Title: Felis catus Selenocysteine lyase (SCLY) [A0ABI7X0A7]

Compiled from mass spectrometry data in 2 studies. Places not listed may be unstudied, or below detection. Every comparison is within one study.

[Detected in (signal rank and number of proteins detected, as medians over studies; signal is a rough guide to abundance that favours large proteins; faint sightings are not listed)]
connective tissue: no. 220 of 1800 (1 study)
renal cortex: no. 1400 of 2600 (1 study)
renal medulla: no. 1500 of 2400 (1 study)